# Large ribosomal subunit protein uL18 C-terminal eukaryotes domain-containing protein (LOC123104893) in Triticum aestivum

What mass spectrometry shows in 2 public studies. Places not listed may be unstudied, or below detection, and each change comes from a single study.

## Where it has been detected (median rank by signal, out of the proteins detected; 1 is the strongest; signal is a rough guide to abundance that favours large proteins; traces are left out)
* root; #67 of 6100 (1 study)
* wheat flour; #180 of 1900 (1 study)
* sourdough bread (microbial community with Triticum aestivum); #190 of 1800 (1 study)
* sourdough (microbial community with Triticum aestivum); #240 of 2500 (1 study)
* yeast bread (Triticum aestivum with Saccharomyces cerevisiae); #350 of 1400 (1 study)